**Xenopus laevis mtbp – Mdm2-binding protein**

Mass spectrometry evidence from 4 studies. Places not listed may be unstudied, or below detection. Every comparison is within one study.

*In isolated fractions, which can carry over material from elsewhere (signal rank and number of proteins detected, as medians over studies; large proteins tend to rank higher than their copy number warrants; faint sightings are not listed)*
  egg extract, chromatin	rank 69 of 1100 (3 studies, 27 to 99)

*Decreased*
  sperm chromatin re-isolated from Xenopus laevis egg extract | UV-C irradiated DNA vs untreated DNA | 2.2-fold (n=4)

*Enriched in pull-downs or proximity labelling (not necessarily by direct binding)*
  DNA-bead pull-downs from Xenopus laevis egg extract | DNA beads vs control | 9.6-fold (n=4)